# Bordetella pertussis cydA Cytochrome D ubiquinol oxidase subunit I

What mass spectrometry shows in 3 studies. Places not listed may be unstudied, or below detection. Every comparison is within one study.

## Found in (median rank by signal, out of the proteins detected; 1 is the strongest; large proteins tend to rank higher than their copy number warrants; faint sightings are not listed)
- cultured cells: no. 620 of 1500 (3 studies, 66 to 720)

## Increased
- hfq deletion vs wild type, both in iron-depleted medium [Bordetella pertussis Tohama I cultured in Steiner-Scholte medium]: quantified only in hfq mutant iron-depleted (n=4)

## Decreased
- iron-depleted vs iron-replete medium, wild type [Bordetella pertussis Tohama I cultured in Steiner-Scholte medium]: quantified only in WT iron-replete (n=4)
- 50 mM MgSO4 modulating conditions vs non-modulating conditions, in wild type [Bordetella pertussis Tohama I cells grown in Stainer-Scholte medium]: 1.7× (n=5)